## Npc1a – Niemann-Pick type C-1a, isoform A in Drosophila melanogaster

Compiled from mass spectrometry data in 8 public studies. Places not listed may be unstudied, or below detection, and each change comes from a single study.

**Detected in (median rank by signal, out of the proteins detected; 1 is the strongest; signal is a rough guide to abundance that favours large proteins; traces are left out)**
- testis [rank 1700 of 5700 (1 study)]
- male accessory gland [rank 960 of 1600 (1 study)]
- prepupa [rank 3000 of 6900 (1 study)]
- larva [rank 2800 of 5100 (2 studies, 2300 to 3200)]
- S2R+ cells [rank 2600 of 4200 (1 study)]
- head [rank 3100 of 5800 (2 studies, 3000 to 3200)]

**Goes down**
- dissected guts of adult female Drosophila melanogaster | P. entomophila infection (16 h) vs uninfected | 2.2x (n=5)